== Uncharacterized protein (CHLRE_10g436650v5) in Chlamydomonas reinhardtii ==

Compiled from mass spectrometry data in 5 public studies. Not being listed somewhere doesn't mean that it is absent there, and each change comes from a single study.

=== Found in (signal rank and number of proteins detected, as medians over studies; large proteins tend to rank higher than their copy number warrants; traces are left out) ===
* cultured cells [#3200 of 7100 (3 studies, 2400 to 3500)]

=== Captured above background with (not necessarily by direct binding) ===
* HA-tagged uS3 pull-down (chloramphenicol) vs wild-type untagged control pull-down, in anti-HA pull-downs from Chlamydomonas reinhardtii cells: quantified only in uS3 chloramphenicol (n=3)
* uL5c-HA pull-down vs untagged control, both after 180 min at 40 °C, in anti-HA pull-downs of plastid ribosomes (uL5c-HA) from Chlamydomonas reinhardtii CC-1690 cells vs anti-HA pull-downs from Chlamydomonas reinhardtii CC-1690 cells without HA-tagged protein: quantified only in L5-HA 180 min heat (n=3)